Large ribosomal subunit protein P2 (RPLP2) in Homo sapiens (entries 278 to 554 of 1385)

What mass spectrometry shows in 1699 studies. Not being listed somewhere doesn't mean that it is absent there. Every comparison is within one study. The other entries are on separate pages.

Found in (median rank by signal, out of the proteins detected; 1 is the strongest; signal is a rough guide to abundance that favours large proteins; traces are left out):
• HT-1080 cells	#160 of 5000 (5 studies, 130 to 230)
• N/TERT keratinocytes	#160 of 4700 (1 study)
• JeKo-1 cells	#170 of 5500 (1 study)
• A375 cells	#170 of 5600 (16 studies, middle half 58 to 200)
• cultured cancer cells	#210 of 8300 (1 study)
• neural progenitor cells	#180 of 5700 (5 studies, 28 to 580)
• colon goblet cells	#190 of 6800 (1 study)
• hCMEC/D3 cells	#180 of 5500 (2 studies, 110 to 240)
• skin fibroblasts	#150 of 4100 (9 studies, middle half 120 to 520)
• neural stem cell spheroids	#120 of 2600 (1 study)
• LN-18 cells	#110 of 2300 (1 study)
• cardiac organoids	#170 of 5200 (2 studies, 140 to 200)
• enteroids	#190 of 6300 (1 study)
• ovarian tumor	#210 of 7300 (3 studies, 94 to 270)
• CD3+ T cells	#140 of 3100 (1 study)
• RPTEC/TERT1 cells	#140 of 3300 (2 studies, 71 to 220)
• WM989-A6-G3 cells	#42 of 280 (1 study)
• bile duct	#130 of 2800 (2 studies, 54 to 210)
• fibroblasts	#190 of 5700 (6 studies, 97 to 1200)
• Caki-2 cells	#120 of 2100 (2 studies, 110 to 120)
• MM6 cells	#190 of 5900 (1 study)
• SiHa cells (Homo sapiens with Human papillomavirus type 16)	#160 of 3900 (1 study)
• bronchial epithelial cells (Homo sapiens with Severe acute respiratory syndrome-related coronavirus)	#190 of 5400 (1 study)
• THP-1 cells (Homo sapiens with Semliki Forest virus)	#180 of 4900 (1 study)
• colorectal cancer organoids	#200 of 6200 (3 studies, 58 to 260)
• TEX cells	#210 of 6800 (1 study)
• Hs 766T cells	#140 of 2700 (1 study)
• AsPC-1 cells	#160 of 4000 (3 studies, 160 to 210)
• MelJuSo cells	#180 of 5000 (2 studies, 31 to 340)
• buccal epithelial cells	#55 of 440 (1 study)
• memory T cells	#190 of 5500 (1 study)
• induced pluripotent stem cells	#220 of 7000 (20 studies, middle half 100 to 410)
• LS1034 cells	#230 of 7900 (1 study)
• dermal fibroblasts	#190 of 5300 (10 studies, middle half 120 to 260)
• gingiva	#100 of 1400 (1 study)
• iPSC-derived cardiomyocytes	#180 of 4600 (8 studies, middle half 48 to 430)
• UMRC-2 cells	#130 of 2400 (1 study)
• iPSC-derived myoblasts	#200 of 5700 (1 study)
• conventional CD4+ T cells	#150 of 3000 (1 study)
• bronchial epithelial cells (Homo sapiens with Severe acute respiratory syndrome coronavirus 2)	#200 of 5400 (1 study)
• keratinocytes	#170 of 4100 (6 studies, 38 to 1500)
• MDA-MB-231 cells	#170 of 4200 (39 studies, middle half 92 to 340)
• aortic endothelial cells	#210 of 6100 (2 studies, 100 to 320)
• H1944 cells	#140 of 2700 (1 study)
• HPNE cells	#140 of 2600 (2 studies, 120 to 150)
• HMy2.C1R cells	#240 of 7700 (1 study)
• THP-1 cells	#180 of 4400 (19 studies, middle half 110 to 440)
• peripheral blood leukocytes	#170 of 4100 (1 study)
• testicular peritubular cells	#140 of 2600 (2 studies, 120 to 150)
• HEL92.1.7 cells	#210 of 5800 (1 study)
• thymus	#150 of 3100 (1 study)
• coronary artery smooth muscle cells	#170 of 3600 (2 studies, 160 to 180)
• A549 cells (Homo sapiens with Severe acute respiratory syndrome coronavirus 2)	#180 of 4100 (4 studies, 55 to 570)
• regulatory T cells	#160 of 3100 (1 study)
• ME-1 cells	#210 of 5800 (1 study)
• U2OS cells	#190 of 4800 (20 studies, middle half 82 to 470)
• adrenal gland	#220 of 6300 (3 studies, 190 to 3100)
• 2102Ep cells	#160 of 3200 (1 study)
• HAP1 cells	#240 of 7000 (12 studies, middle half 86 to 330)
• tumor pericytes	#210 of 5600 (1 study)
• SK-MEL-28 cells	#240 of 7000 (2 studies, 130 to 340)
• myoblasts (Homo sapiens with Zika virus)	#160 of 3300 (1 study)
• 2-cell embryo	#220 of 6100 (1 study)
• HK-2 cells (Homo sapiens with Severe acute respiratory syndrome coronavirus 2)	#190 of 4300 (1 study)
• DKFZ-BT40 cells	#220 of 5600 (1 study)
• tonsil	#170 of 3600 (2 studies, 97 to 250)
• duodenum	#100 of 1300 (2 studies, 81 to 130)
• OSU-CLL cells	#84 of 840 (1 study)
• organotypic epidermis	#240 of 6700 (1 study)
• SET-2 cells	#220 of 5900 (1 study)
• kidney organoids	#180 of 3800 (2 studies, 48 to 310)
• BxPC-3 cells	#160 of 2800 (4 studies, 79 to 160)
• RPE1 cells	#180 of 3800 (4 studies, 59 to 600)
• melanoma tumor	#150 of 2700 (1 study)
• umbilical cord blood	#140 of 2200 (1 study)
• meibomian gland carcinoma cells	#180 of 3800 (1 study)
• AML blasts	#230 of 5800 (2 studies, 190 to 260)
• OV81.2 cells	#250 of 7200 (1 study)
• U1 cells (Homo sapiens with Human immunodeficiency virus 1)	#240 of 6400 (1 study)
• cardiac microtissue	#170 of 3300 (1 study)
• Huh7 cells (Homo sapiens with Severe acute respiratory syndrome coronavirus 2)	#230 of 5900 (2 studies, 200 to 270)
• JHOC-5 cells	#250 of 6900 (2 studies, 72 to 430)
• Calu-3 cells	#260 of 7400 (2 studies, 100 to 420)
• paraganglioma	#180 of 3500 (1 study)
• WaGa cells (Homo sapiens with Merkel cell polyomavirus)	#200 of 4200 (1 study)
• KKU-100 cells	#35 of 130 (1 study)
• chorionic villi	#120 of 1500 (1 study)
• iPSC-derived retinal pigment epithelium	#270 of 7600 (1 study)
• T47D cells	#200 of 4300 (8 studies, middle half 46 to 550)
• CD34+ hematopoietic stem/progenitor cells	#260 of 7000 (1 study)
• dermal interstitial fluid	#110 of 1300 (1 study)
• naive T cells	#230 of 5400 (1 study)
• OV231 cells	#270 of 7200 (1 study)
• lung adenocarcinoma cells	#270 of 7100 (2 studies, 80 to 460)
• pancreatic duct-like organoids	#230 of 5200 (2 studies, 190 to 270)
• PSN1 cells	#300 of 8900 (1 study)
• chronic lymphocytic leukemia cells	#200 of 3800 (3 studies, 90 to 780)
• SK-N-BE(2) cells (Homo sapiens with Human alphaherpesvirus 3)	#240 of 5600 (1 study)
• BeWo b30 cells	#200 of 4000 (1 study)
• LNCaP cells	#250 of 6100 (6 studies, 130 to 1400)
• WM-266-4 cells	#160 of 2500 (1 study)
• DKFZ-BT66 cells	#250 of 5700 (1 study)
• embryonic stem cells	#280 of 7100 (6 studies, 14 to 760)
• H1688 cells	#150 of 2200 (1 study)
• H226 cells	#180 of 3100 (1 study)
• ReN-derived astrocytes	#160 of 2300 (1 study)
• Huh7 cells (Homo sapiens with SARS coronavirus)	#270 of 6500 (1 study)
• kidney tubular epithelial cells	#320 of 9200 (1 study)
• cerebral organoids	#250 of 5700 (8 studies, middle half 100 to 510)
• MKN45 cells	#160 of 2400 (1 study)
• pancreatic ductal adenocarcinoma cells	#130 of 1400 (1 study)
• pluripotent stem cells	#250 of 5600 (1 study)
• KMS-34 cells	#230 of 4700 (1 study)
• Burkitt lymphoma tumor	#230 of 4900 (1 study)
• MCF7-TR cells	#120 of 1300 (1 study)
• dermal lymphatic endothelial cells	#230 of 4600 (1 study)
• tumor interstitial fluid	#120 of 1400 (2 studies, 110 to 140)
• SUIT-2.028 cells	#140 of 1700 (1 study)
• diffuse intrinsic pontine glioma cells	#170 of 2600 (1 study)
• vertebra	#260 of 5700 (1 study)
• foreskin fibroblasts	#190 of 3000 (3 studies, 98 to 1400)
• TT cells	#310 of 8100 (1 study)
• B-ALL cells	#150 of 1800 (1 study)
• PNT1A cells	#250 of 5300 (1 study)
• CD4+CCR6+ T cells	#250 of 5000 (1 study)
• myoblasts	#180 of 2700 (2 studies, 140 to 220)
• dermal microvascular endothelial cells	#290 of 6700 (2 studies, 52 to 520)
• endometrial stromal cells	#120 of 1300 (1 study)
• HFE145 cells	#170 of 2400 (1 study)
• RD cells	#310 of 7700 (2 studies, 44 to 580)
• Caco-2 cells	#240 of 4500 (7 studies, 69 to 570)
• pluripotent stem cell-derived neurons	#230 of 4100 (1 study)
• terminal ileum	#140 of 1500 (1 study)
• MEL202 R625G-DEG cells	#320 of 7900 (1 study)
• lung tumor	#250 of 4700 (5 studies, 120 to 2300)
• SCC61 cells	#210 of 3300 (1 study)
• pancreatic tumor	#330 of 8200 (2 studies, 220 to 430)
• stem cell-derived islets	#250 of 4700 (1 study)
• Caco-2 cells (Homo sapiens with Severe acute respiratory syndrome coronavirus 2)	#260 of 5100 (4 studies, 130 to 550)
• HepaRG cells	#170 of 2200 (3 studies, 94 to 190)
• MNT-1 cells	#280 of 5800 (2 studies, 79 to 470)
• RERF-LC-KJ cells	#210 of 3300 (1 study)
• colorectal tumor	#230 of 4000 (5 studies, 110 to 690)
• MKL-1 cells (Homo sapiens with Merkel cell polyomavirus)	#230 of 3900 (1 study)
• colon submucosa/wall	#210 of 3000 (1 study)
• placental villi (Homo sapiens with Zika virus)	#220 of 3200 (1 study)
• triple-negative breast cancer cells	#180 of 2300 (1 study)
• HepAD38 cells	#250 of 4400 (1 study)
• skeletal muscle myotubes	#220 of 3400 (2 studies, 65 to 380)
• LPS141 cells	#310 of 6600 (1 study)
• SW620 cells	#270 of 5000 (6 studies, 47 to 1200)
• oral squamous cell carcinoma	#260 of 4600 (1 study)
• NUGC cells	#180 of 2200 (1 study)
• Patu-T cells	#200 of 2800 (1 study)
• high-grade glioma	#230 of 3500 (2 studies, 180 to 280)
• adipose tissue mast cells	#210 of 3000 (1 study)
• colon mucosa	#240 of 3700 (4 studies, 180 to 280)
• spleen	#220 of 3200 (1 study)
• bone marrow mesenchymal stromal cells	#270 of 4800 (2 studies, 120 to 430)
• iPSC-derived macrophages	#260 of 4500 (4 studies, 200 to 280)
• ARPE-19 cells	#320 of 6600 (2 studies, 120 to 510)
• AC16 cells (Homo sapiens with Severe acute respiratory syndrome coronavirus 2)	#260 of 4400 (1 study)
• DAOY cells	#300 of 5900 (2 studies, 59 to 540)
• Huh7 cells (Homo sapiens with MERS coronavirus)	#320 of 6900 (1 study)
• MDA-MB-468 cells	#310 of 6200 (4 studies, 100 to 500)
• monocyte-derived dendritic cells	#180 of 2100 (1 study)
• THP-1 macrophages	#220 of 3200 (11 studies, middle half 110 to 430)
• ileum	#240 of 3500 (1 study)
• patient-derived tumoroids	#320 of 6600 (1 study)
• anus	#200 of 2600 (1 study)
• pancreas	#200 of 2600 (7 studies, 8 to 270)
• SK-N-SH cells (Homo sapiens with Severe acute respiratory syndrome coronavirus 2)	#270 of 4600 (1 study)
• SK-MEL-2 cells	#330 of 6600 (1 study)
• skin mast cells	#220 of 2900 (1 study)
• MKN cells	#190 of 2200 (1 study)
• PeTa cells	#250 of 3700 (1 study)
• liver metastasis	#340 of 7000 (1 study)
• KBM-7 cells	#360 of 7500 (1 study)
• naive pluripotent stem cells	#270 of 4300 (1 study)
• SaOS-2 cells	#300 of 5400 (2 studies, 35 to 570)
• placental villi	#240 of 3200 (1 study)
• pancreatic cancer cell lines	#240 of 3500 (1 study)
• low-density neutrophils	#240 of 3200 (1 study)
• thyroid gland	#260 of 4000 (3 studies, 140 to 290)
• monocyte-derived macrophages	#270 of 4300 (9 studies, middle half 90 to 330)
• bone marrow	#260 of 3800 (2 studies, 160 to 350)
• pancreatic stellate cells	#220 of 2600 (2 studies, 120 to 320)
• CD8+ CAR-T cells	#340 of 6400 (1 study)
• OVCAR-8 cells	#330 of 6000 (3 studies, 66 to 730)
• A549 cells (Homo sapiens with Simian adenovirus Y25 with Severe acute respiratory syndrome coronavirus 2)	#340 of 6400 (1 study)
• COR-L24 cells	#390 of 8500 (1 study)
• iPSC-derived neuronal cells	#370 of 7600 (1 study)
• hepatocyte spheroids	#240 of 3200 (3 studies, 120 to 250)
• T24 cells	#280 of 4400 (4 studies, 88 to 520)
• BT-20 cells	#340 of 6000 (2 studies, 51 to 620)
• A549 cells	#340 of 6200 (32 studies, middle half 170 to 510)
• LUHMES cells	#300 of 4700 (2 studies, 70 to 530)
• trophoblast stem cells	#320 of 5200 (2 studies, 300 to 340)
• neuroblastoma cells	#180 of 1600 (3 studies, 68 to 470)
• SGBS preadipocytes	#230 of 2600 (1 study)
• brown adipocytes	#250 of 3100 (1 study)
• medulloblastoma	#400 of 7700 (2 studies, 180 to 610)
• bronchial epithelial cells	#270 of 3700 (3 studies, 200 to 330)
• A549 cells (Homo sapiens with Influenza A virus)	#380 of 7100 (4 studies, 160 to 420)
• NCI-H2030 cells	#340 of 5600 (2 studies, 300 to 380)
• T-ALL cells	#320 of 4800 (2 studies, 120 to 510)
• pancreatic islets	#320 of 4700 (3 studies, 40 to 460)
• GP2d cells	#360 of 6200 (1 study)
• N/TERT-1 keratinocytes	#380 of 6900 (1 study)
• PANC-1 and stellate cell co-culture	#220 of 2200 (1 study)
• HaCaT cells (Homo sapiens with Human alphaherpesvirus 1)	#350 of 5800 (1 study)
• peripheral blood mononuclear cells	#360 of 5900 (5 studies, 76 to 1400)
• epiretinal membrane	#160 of 1200 (1 study)
• ovary	#280 of 3600 (2 studies, 100 to 460)
• oral squamous cell carcinoma tissue	#190 of 1700 (1 study)
• low-grade serous ovarian carcinoma cell lines	#350 of 5500 (1 study)
• HFE cells	#190 of 1700 (1 study)
• PEO1 cells	#380 of 6300 (1 study)
• 1BR3-hTERT cells	#410 of 7400 (1 study)
• HSMM-C3 cells	#310 of 4100 (1 study)
• Flp-In T-REx 293 cells	#440 of 8300 (1 study)
• ES-2 cells	#340 of 4800 (1 study)
• NIH:OVCAR-3 cells	#340 of 4900 (1 study)
• proximal colon	#190 of 1600 (1 study)
• lung	#280 of 3200 (10 studies, middle half 220 to 500)
• MRC-5 cells	#290 of 3500 (3 studies, 40 to 790)
• breast tumor	#280 of 3200 (9 studies, middle half 220 to 400)
• AML cells	#380 of 5800 (4 studies, 45 to 1000)
• H4 neuroglioma cells	#300 of 3500 (1 study)
• pancreatic cancer cells	#400 of 6300 (3 studies, 240 to 2200)
• A-498 cells	#370 of 5300 (2 studies, 100 to 640)
• ovarian clear cell carcinoma cells	#400 of 6100 (1 study)
• myotubes	#260 of 2500 (3 studies, 210 to 380)
• MCF7 and T47D cells	#440 of 7400 (1 study)
• epidermis	#220 of 1900 (5 studies, 140 to 360)
• SNU-C5 cells (Homo sapiens with Escherichia coli)	#490 of 9100 (1 study)
• appendix	#230 of 2000 (1 study)
• prostate tumor xenograft	#200 of 1500 (1 study)
• glioblastoma stem cells	#280 of 2900 (2 studies, 62 to 500)
• decidua	#230 of 1900 (1 study)
• luminal progenitor cells	#400 of 5800 (1 study)
• distal colon	#210 of 1600 (1 study)
• SNU-C5 cells	#480 of 8000 (1 study)
• hepatocytes	#320 of 3500 (7 studies, 130 to 410)
• NCI-H660 cells	#520 of 9500 (1 study)
• dermis	#260 of 2300 (3 studies, 200 to 690)
• MDA-MB-231-LM2 cells	#410 of 5600 (1 study)
• pelvis	#400 of 5400 (1 study)
• glioma stem cells	#460 of 7000 (3 studies, 110 to 720)
• H9 embryonic stem cells	#370 of 4600 (1 study)
• Ewing sarcoma xenograft tumors (Homo sapiens with Mus musculus)	#410 of 5600 (1 study)
• Calu-3 cells (Homo sapiens with Severe acute respiratory syndrome coronavirus 2)	#480 of 7400 (4 studies, 110 to 1500)
• melanoma	#470 of 7300 (3 studies, 340 to 1700)
• C-33 A cells	#210 of 1400 (1 study)
• MD55A3 cells	#490 of 7700 (1 study)
• amnion	#260 of 2100 (1 study)
• RH36 cells	#370 of 4300 (1 study)
• cortical neurons	#260 of 2200 (1 study)
• AMO-1 cells	#360 of 3900 (2 studies, 44 to 670)
• gingival crevicular fluid (Homo sapiens with microbial community)	#280 of 2500 (1 study)
• differentiated neurons	#320 of 3200 (1 study)
• breast cell lines	#280 of 2300 (1 study)
• left ventricle myocardium	#170 of 800 (1 study)
• skin tumor	#350 of 3500 (2 studies, 90 to 610)
• skin	#250 of 1800 (17 studies, middle half 170 to 530)
• glioblastoma	#350 of 3400 (8 studies, middle half 230 to 650)
• colorectal adenoma	#430 of 5200 (2 studies, 410 to 450)
• induced hepatocytes	#460 of 5900 (1 study)
• NCI-H1975 cells	#450 of 5500 (2 studies, 140 to 750)
• intestinal epithelial cell monolayers	#450 of 5500 (1 study)
• CD8+ T cell clones	#330 of 2800 (1 study)
• podocytes	#300 of 2400 (1 study)
• bronchoalveolar lavage fluid	#280 of 2000 (3 studies, 200 to 1300)
• fibroblasts (Homo sapiens with human cytomegalovirus)	#500 of 6600 (1 study)
• liver spheroids	#380 of 3700 (2 studies, 360 to 390)
• teratoma	#370 of 3400 (1 study)
• tumor-associated macrophages	#430 of 4700 (2 studies, 180 to 680)